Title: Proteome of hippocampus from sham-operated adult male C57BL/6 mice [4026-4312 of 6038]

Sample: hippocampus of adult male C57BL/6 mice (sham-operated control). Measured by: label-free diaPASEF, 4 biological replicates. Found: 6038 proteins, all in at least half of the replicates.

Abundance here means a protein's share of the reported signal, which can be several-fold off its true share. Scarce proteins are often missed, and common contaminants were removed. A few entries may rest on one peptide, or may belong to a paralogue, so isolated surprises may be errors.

Sec62 (Translocation protein SEC62): 22 ppm; Ggact (Gamma-glutamylaminecyclotransferase): 22 ppm; Kpna4 (Importin subunit alpha-3): 22 ppm; Bag2 (BAG family molecular chaperone regulator 2): 22 ppm; Plxna2 (Plexin-A2): 22 ppm; Pde10a (cAMP and cAMP-inhibited cGMP 3',5'-cyclic phosphodiesterase 10A): 22 ppm; Phka1 (Phosphorylase b kinase regulatory subunit alpha, skeletal muscle isoform): 22 ppm; Tbc1d13 (TBC1 domain family member 13): 22 ppm; Xpnpep3 (Xaa-Pro aminopeptidase 3): 22 ppm; Jakmip3 (Janus kinase and microtubule-interacting protein 3): 22 ppm; Csnk1g1 (Casein kinase I isoform gamma-1): 22 ppm; Cnpy3 (Protein canopy homolog 3): 22 ppm; Timmdc1 (Complex I assembly factor TIMMDC1, mitochondrial): 22 ppm; Mrps24 (Small ribosomal subunit protein uS3m): 22 ppm; Elp4 (Elongator complex protein 4): 22 ppm; Cldn10 (Claudin-10): 22 ppm; Mrpl4 (Large ribosomal subunit protein uL4m): 22 ppm; Nsg2 (Neuronal vesicle trafficking-associated protein 2): 22 ppm; Slc25a19 (Mitochondrial thiamine pyrophosphate carrier): 22 ppm; P33monox (Putative monooxygenase p33MONOX): 22 ppm.
Mrpl17 (Large ribosomal subunit protein bL17m): 22 ppm; Cd99l2 (CD99 antigen-like protein 2): 22 ppm; Slc25a24 (Mitochondrial adenyl nucleotide antiporter SLC25A24): 22 ppm; Acbd5 (Acyl-CoA-binding domain-containing protein 5): 22 ppm; Sntb1 (Beta-1-syntrophin): 22 ppm; Bcam (Basal cell adhesion molecule): 22 ppm; Crppa (D-ribitol-5-phosphate cytidylyltransferase): 22 ppm; Bpgm (Bisphosphoglycerate mutase): 22 ppm; Chrm2 (Muscarinic acetylcholine receptor M2): 22 ppm; Mylk (Myosin light chain kinase, smooth muscle): 22 ppm; Kcnc4 (Voltage-gated potassium channel KCNC4): 22 ppm; Ndufaf1 (Complex I intermediate-associated protein 30, mitochondrial): 22 ppm; Jpt1 (Jupiter microtubule associated homolog 1): 22 ppm; Vps8 (Vacuolar protein sorting-associated protein 8 homolog): 22 ppm; C1qtnf4 (Complement C1q tumor necrosis factor-related protein 4): 22 ppm; Thsd7a (Thrombospondin type-1 domain-containing protein 7A): 22 ppm; Naa38 (N-alpha-acetyltransferase 38, NatC auxiliary subunit): 22 ppm; Rspry1 (RING finger and SPRY domain-containing protein 1): 22 ppm; Rbm22 (Pre-mRNA-splicing factor RBM22): 22 ppm; Cd2bp2 (CD2 antigen cytoplasmic tail-binding protein 2): 22 ppm.
Cyp2d11 (Cytochrome P450 2D11): 22 ppm; Get4 (Golgi to ER traffic protein 4 homolog): 22 ppm; Eefsec (Selenocysteine-specific elongation factor): 22 ppm; Csk (Tyrosine-protein kinase CSK): 22 ppm; Snrpf (Small nuclear ribonucleoprotein F): 22 ppm; Iqgap1 (Ras GTPase-activating-like protein IQGAP1): 22 ppm; Yes1 (Tyrosine-protein kinase Yes): 22 ppm; Abhd17b (Alpha/beta hydrolase domain-containing protein 17B): 22 ppm; Ttc38 (Tetratricopeptide repeat protein 38): 22 ppm; Sh2b1 (SH2B adapter protein 1): 22 ppm; Tbc1d7 (TBC1 domain family member 7): 22 ppm; Chchd7 (Coiled-coil-helix-coiled-coil-helix domain-containing protein 7): 22 ppm; Mcf2l (Guanine nucleotide exchange factor DBS): 22 ppm; Macrod2 (ADP-ribose glycohydrolase MACROD2): 22 ppm; Prkag1 (5'-AMP-activated protein kinase subunit gamma-1): 22 ppm; Rnf13 (E3 ubiquitin-protein ligase RNF13): 22 ppm; Pex5 (Peroxisomal targeting signal 1 receptor): 22 ppm; Lmbrd2 (G-protein coupled receptor-associated protein LMBRD2): 22 ppm; Nipa1 (Magnesium transporter NIPA1): 22 ppm; Cfap54 (Cilia- and flagella-associated protein 54): 22 ppm.
Vasp (Vasodilator-stimulated phosphoprotein): 22 ppm; Fbxo3 (F-box only protein 3): 22 ppm; D17h6s53e (Uncharacterized protein C6orf47 homolog): 22 ppm; Mtmr7 (Phosphatidylinositol-3-phosphate phosphatase MTMR7): 22 ppm; Lrsam1 (E3 ubiquitin-protein ligase LRSAM1): 22 ppm; Pcmtd1 (Protein-L-isoaspartate O-methyltransferase domain-containing protein 1): 22 ppm; Alg5 (Dolichyl-phosphate beta-glucosyltransferase): 22 ppm; Babam2 (BRISC and BRCA1-A complex member 2): 21 ppm; Spata2 (Spermatogenesis-associated protein 2): 21 ppm; Tmem63b (Mechanosensitive cation channel TMEM63B): 21 ppm; Oxa1l (Mitochondrial inner membrane protein OXA1L): 21 ppm, detected in 3 of 4; Sco1 (Protein SCO1 homolog, mitochondrial): 21 ppm; Hdac3 (Histone deacetylase 3): 21 ppm; Tacc2 (Transforming acidic coiled-coil-containing protein 2): 21 ppm; Ranbp2 (E3 SUMO-protein ligase RanBP2): 21 ppm; Cmtr1 (Cap-specific mRNA (nucleoside-2'-O-)-methyltransferase 1): 21 ppm; Cog6 (Conserved oligomeric Golgi complex subunit 6): 21 ppm; Selenoo (Protein adenylyltransferase SelO, mitochondrial): 21 ppm; Mpv17 (Mitochondrial inner membrane protein Mpv17): 21 ppm; Hbb-bh1 (Hemoglobin subunit beta-H1): 21 ppm, detected in 3 of 4.
Slc25a14 (Brain mitochondrial carrier protein 1): 21 ppm; Fxn (Frataxin, mitochondrial): 21 ppm; Dhx29 (ATP-dependent RNA helicase DHX29): 21 ppm; Sec61a1 (Protein transport protein Sec61 subunit alpha isoform 1): 21 ppm; Adgrg1 (Adhesion G-protein coupled receptor G1): 21 ppm; Lpcat1 (Lysophosphatidylcholine acyltransferase 1): 21 ppm; Pgap1 (GPI inositol-deacylase): 21 ppm; Papss2 (Bifunctional 3'-phosphoadenosine 5'-phosphosulfate synthase 2): 21 ppm; Pdcl3 (Phosducin-like protein 3): 21 ppm; Ipcef1 (Interactor protein for cytohesin exchange factors 1): 21 ppm; Pdzd11 (PDZ domain-containing protein 11): 21 ppm; Slc18a2 (Synaptic vesicular amine transporter): 21 ppm; Apip (Methylthioribulose-1-phosphate dehydratase): 21 ppm; Mrpl43 (Large ribosomal subunit protein mL43): 21 ppm; Rbm10 (RNA-binding protein 10): 21 ppm; Gfod2 (Glucose-fructose oxidoreductase domain-containing protein 2): 21 ppm; Cabp1 (Calcium-binding protein 1): 21 ppm; Plppr3 (Phospholipid phosphatase-related protein type 3): 21 ppm; Gns (N-acetylglucosamine-6-sulfatase): 21 ppm; Edc3 (Enhancer of mRNA-decapping protein 3): 21 ppm.
Ndufaf7 (Protein arginine methyltransferase NDUFAF7, mitochondrial): 21 ppm; Ddn (Dendrin): 21 ppm; Dcxr (L-xylulose reductase): 21 ppm; Aktip (AKT-interacting protein): 21 ppm; Lrba (Lipopolysaccharide-responsive and beige-like anchor protein): 21 ppm; Desi1 (Desumoylating isopeptidase 1): 21 ppm, detected in 3 of 4; Arln (Sarcoplasmic/endoplasmic reticulum calcium ATPase regulator ARLN): 21 ppm; Abhd17a (Alpha/beta hydrolase domain-containing protein 17A): 21 ppm; Plp2 (Proteolipid protein 2): 21 ppm; Igsf11 (Immunoglobulin superfamily member 11): 21 ppm; Npl (N-acetylneuraminate lyase): 21 ppm; Ids (Iduronate 2-sulfatase): 21 ppm; Rab27a (Ras-related protein Rab-27A): 21 ppm; Plekha6 (Pleckstrin homology domain-containing family A member 6): 21 ppm; Mertk (Tyrosine-protein kinase Mer): 21 ppm; Rbm4b (RNA-binding protein 4B): 21 ppm; Heatr5b (HEAT repeat-containing protein 5B): 21 ppm; Tbce (Tubulin-specific chaperone E): 21 ppm; Mcee (Methylmalonyl-CoA epimerase, mitochondrial): 21 ppm; Cspg4 (Chondroitin sulfate proteoglycan 4): 21 ppm.
Rrm2b (Ribonucleoside-diphosphate reductase subunit M2 B): 21 ppm; Rgs20 (Regulator of G-protein signaling 20): 21 ppm; Map4k3 (Mitogen-activated protein kinase kinase kinase kinase 3): 21 ppm; Cplx3 (Complexin-3): 21 ppm; Ehbp1 (EH domain-binding protein 1): 21 ppm; Htatsf1 (17S U2 SnRNP complex component HTATSF1): 21 ppm; Serpinh1 (Serpin H1): 21 ppm; Rragb (Ras-related GTP-binding protein B): 21 ppm; Mrps7 (Small ribosomal subunit protein uS7m): 21 ppm; Ei24 (Etoposide-induced protein 2.4): 21 ppm; Ahi1 (Jouberin): 21 ppm; Sirt5 (NAD-dependent protein deacylase sirtuin-5, mitochondrial): 21 ppm; Lrrc8d (Volume-regulated anion channel subunit LRRC8D): 21 ppm; Sh3bp1 (SH3 domain-binding protein 1): 21 ppm; Cyp4x1 (Cytochrome P450 4X1): 21 ppm; Fnbp1l (Formin-binding protein 1-like): 21 ppm; Tbl1xr1 (F-box-like/WD repeat-containing protein TBL1XR1): 21 ppm; Slc31a1 (High affinity copper uptake protein 1): 21 ppm; Dab1 (Disabled homolog 1): 21 ppm; Orai2 (Protein orai-2): 21 ppm.
Ubtf (Nucleolar transcription factor 1): 21 ppm; Cebpzos (Protein CEBPZOS): 21 ppm; Sec24a (Protein transport protein Sec24A): 21 ppm; Tbk1 (Serine/threonine-protein kinase TBK1): 21 ppm; Vps26c (Vacuolar protein sorting-associated protein 26C): 21 ppm; Agtpbp1 (Cytosolic carboxypeptidase 1): 21 ppm; Srp19 (Signal recognition particle 19 kDa protein): 21 ppm; Smg7 (Nonsense-mediated mRNA decay factor SMG7): 21 ppm; Lrp1b (Low-density lipoprotein receptor-related protein 1B): 21 ppm; Aspn (Asporin): 21 ppm; Rps6ka2 (Ribosomal protein S6 kinase alpha-2): 21 ppm; Ankmy2 (Ankyrin repeat and MYND domain-containing protein 2): 21 ppm; Tmem19 (Transmembrane protein 19): 21 ppm; Uqcc2 (Ubiquinol-cytochrome c reductase complex assembly factor 2): 20 ppm; Cables2 (CDK5 and ABL1 enzyme substrate 2): 20 ppm; Zbtb8os (Protein archease): 20 ppm; Sacs (Sacsin): 20 ppm; Plpp4 (Phospholipid phosphatase 4): 20 ppm; Kcnc2 (Voltage-gated potassium channel KCNC2): 20 ppm; Kdsr (3-ketodihydrosphingosine reductase): 20 ppm.
Cpd (Carboxypeptidase D): 20 ppm; Lzts3 (Leucine zipper putative tumor suppressor 3): 20 ppm; Znf326 (DBIRD complex subunit ZNF326): 20 ppm; Dcc (Netrin receptor DCC): 20 ppm; Rab2b (Ras-related protein Rab-2B): 20 ppm; Zfand2b (AN1-type zinc finger protein 2B): 20 ppm; Hspa13 (Heat shock 70 kDa protein 13): 20 ppm; Mfge8 (Lactadherin): 20 ppm; Mrps35 (Small ribosomal subunit protein mS35): 20 ppm; Il1rap (Interleukin-1 receptor accessory protein): 20 ppm; Smim12 (Small integral membrane protein 12): 20 ppm; Hace1 (E3 ubiquitin-protein ligase HACE1): 20 ppm; Fam120b (Constitutive coactivator of peroxisome proliferator-activated receptor gamma): 20 ppm; R3hdm2 (R3H domain-containing protein 2): 20 ppm; Tmem222 (Transmembrane protein 222): 20 ppm; Fbxo6 (F-box only protein 6): 20 ppm; Slc4a3 (Anion exchange protein 3): 20 ppm; Mybbp1a (Myb-binding protein 1A): 20 ppm; Yjefn3 (YjeF N-terminal domain-containing protein 3): 20 ppm; Lyn (Tyrosine-protein kinase Lyn): 20 ppm.
Esam (Endothelial cell-selective adhesion molecule): 20 ppm; Col4a1 (Collagen alpha-1(IV) chain): 20 ppm, detected in 3 of 4; Mlst8 (Target of rapamycin complex subunit LST8): 20 ppm; Mios (GATOR2 complex protein MIOS): 20 ppm; Slc6a6 (Sodium- and chloride-dependent taurine transporter): 20 ppm; Galc (Galactocerebrosidase): 20 ppm; Coq4 (Ubiquinone biosynthesis protein COQ4 homolog, mitochondrial): 20 ppm; Tpd52l1 (Tumor protein D53): 20 ppm; Glis3 (Zinc finger protein GLIS3): 20 ppm; Rapgefl1 (Rap guanine nucleotide exchange factor-like 1): 20 ppm; Map4k4 (Mitogen-activated protein kinase kinase kinase kinase 4): 20 ppm; Hecw2 (E3 ubiquitin-protein ligase HECW2): 20 ppm; Wars2 (Tryptophan--tRNA ligase, mitochondrial): 20 ppm; Tdrd7 (Tudor domain-containing protein 7): 20 ppm; Cdc37l1 (Hsp90 co-chaperone Cdc37-like 1): 20 ppm; Mrpl14 (Large ribosomal subunit protein uL14m): 20 ppm; Sdf2 (Stromal cell-derived factor 2): 20 ppm; Dcaf8 (DDB1- and CUL4-associated factor 8): 20 ppm; Fez1 (Fasciculation and elongation protein zeta-1): 20 ppm; Stat1 (Signal transducer and activator of transcription 1): 20 ppm.
Bbs4 (BBSome complex member BBS4): 20 ppm, detected in 3 of 4; Slc7a2 (Cationic amino acid transporter 2): 20 ppm; Tspan18 (Tetraspanin-18): 20 ppm; Tspan5 (Tetraspanin-5): 20 ppm; Ttl (Tubulin--tyrosine ligase): 20 ppm; Slc13a5 (Na(+)/citrate cotransporter): 20 ppm; Epb41 (Protein 4.1): 20 ppm; Mms19 (MMS19 nucleotide excision repair protein homolog): 20 ppm; F11r (Junctional adhesion molecule A): 20 ppm; Poldip3 (Polymerase delta-interacting protein 3): 20 ppm; Plrg1 (Pleiotropic regulator 1): 20 ppm; Ndufaf5 (Arginine-hydroxylase NDUFAF5, mitochondrial): 20 ppm; Upf2 (Regulator of nonsense transcripts 2): 20 ppm; Gar1 (H/ACA ribonucleoprotein complex subunit 1): 20 ppm; Unc5a (Netrin receptor UNC5A): 20 ppm; Necap2 (Adaptin ear-binding coat-associated protein 2): 20 ppm; Pdcd4 (Programmed cell death protein 4): 20 ppm; Stx18 (Syntaxin-18): 20 ppm; Msmo1 (Methylsterol monooxygenase 1): 20 ppm; Daglb (Diacylglycerol lipase-beta): 20 ppm.
Eif4e2 (Eukaryotic translation initiation factor 4E type 2): 20 ppm; Nhlrc2 (NHL repeat-containing protein 2): 20 ppm; Fgfr3 (Fibroblast growth factor receptor 3): 20 ppm; Dusp15 (Dual specificity protein phosphatase 15): 20 ppm; Grk6 (G protein-coupled receptor kinase 6): 20 ppm; Rufy1 (RUN and FYVE domain-containing protein 1): 20 ppm; Elp5 (Elongator complex protein 5): 20 ppm; Larp6 (La-related protein 6): 20 ppm; Cbarp (Voltage-dependent calcium channel beta subunit-associated regulatory protein): 20 ppm; Vars2 (Valine--tRNA ligase, mitochondrial): 20 ppm; Ark2n (Protein ARK2N): 20 ppm; Pik3r1 (Phosphatidylinositol 3-kinase regulatory subunit alpha): 20 ppm; Lrrtm2 (Leucine-rich repeat transmembrane neuronal protein 2): 20 ppm; Katnb1 (Katanin p80 WD40 repeat-containing subunit B1): 20 ppm; Htatip2 (Protein HTATIP2): 20 ppm; Stat3 (Signal transducer and activator of transcription 3): 20 ppm; Acot8 (Acyl-coenzyme A thioesterase 8): 20 ppm; Gnat2 (Guanine nucleotide-binding protein G(t) subunit alpha-2): 20 ppm; Chat (Choline O-acetyltransferase): 20 ppm; Prkag3 (5'-AMP-activated protein kinase subunit gamma-3): 20 ppm.
Bcat2 (Branched-chain-amino-acid aminotransferase, mitochondrial): 20 ppm; Tbc1d9b (TBC1 domain family member 9B): 20 ppm; Taok3 (Serine/threonine-protein kinase TAO3): 20 ppm; Syt6 (Synaptotagmin-6): 20 ppm; Mindy2 (Ubiquitin carboxyl-terminal hydrolase MINDY-2): 20 ppm; Doc2a (Double C2-like domain-containing protein alpha): 20 ppm; Tp53bp1 (TP53-binding protein 1): 20 ppm; Dnajc30 (DnaJ homolog subfamily C member 30, mitochondrial): 20 ppm; Pggt1b (Geranylgeranyl transferase type-1 subunit beta): 19 ppm; Shc3 (SHC-transforming protein 3): 19 ppm; Fgfr1op2 (FGFR1 oncogene partner 2 homolog): 19 ppm; Rit2 (GTP-binding protein Rit2): 19 ppm; Clip3 (CAP-Gly domain-containing linker protein 3): 19 ppm; Slc16a1 (Monocarboxylate transporter 1): 19 ppm; Itch (E3 ubiquitin-protein ligase Itchy): 19 ppm; Mix23 (Protein MIX23): 19 ppm; Egfr (Epidermal growth factor receptor): 19 ppm; Selenof (Selenoprotein F): 19 ppm; Grm4 (Metabotropic glutamate receptor 4): 19 ppm; Ddhd1 (Phospholipase DDHD1): 19 ppm.
Eif2b1 (Translation initiation factor eIF2B subunit alpha): 19 ppm; Naprt (Nicotinate phosphoribosyltransferase): 19 ppm; Creb1 (Cyclic AMP-responsive element-binding protein 1): 19 ppm; Dpp9 (Dipeptidyl peptidase 9): 19 ppm; Ankrd17 (Ankyrin repeat domain-containing protein 17): 19 ppm; Dars2 (Aspartate--tRNA ligase, mitochondrial): 19 ppm; Lyrm7 (Complex III assembly factor LYRM7): 19 ppm; Rgs12 (Regulator of G-protein signaling 12): 19 ppm; Spred1 (Sprouty-related, EVH1 domain-containing protein 1): 19 ppm; Trappc11 (Trafficking protein particle complex subunit 11): 19 ppm; Golm2 (Protein GOLM2): 19 ppm; Wasf2 (Actin-binding protein WASF2): 19 ppm; Exosc2 (Exosome complex component RRP4): 19 ppm; Eps8 (Epidermal growth factor receptor kinase substrate 8): 19 ppm; Dnajb14 (DnaJ homolog subfamily B member 14): 19 ppm; Spg7 (Mitochondrial inner membrane m-AAA protease component paraplegin): 19 ppm; Gstt1 (Glutathione S-transferase theta-1): 19 ppm; Strada (STE20-related kinase adapter protein alpha): 19 ppm; Atg12 (Ubiquitin-like protein ATG12): 19 ppm; Lsm14a (Protein LSM14 homolog A): 19 ppm.
Uap1 (UDP-N-acetylhexosamine pyrophosphorylase): 19 ppm; Jph4 (Junctophilin-4): 19 ppm; Dnajc16 (DnaJ homolog subfamily C member 16): 19 ppm; Tbc1d15 (TBC1 domain family member 15): 19 ppm; Magi1 (Membrane-associated guanylate kinase, WW and PDZ domain-containing protein 1): 19 ppm; Cx3cr1 (CX3C chemokine receptor 1): 19 ppm, detected in 3 of 4; Sec22a (Vesicle-trafficking protein SEC22a): 19 ppm.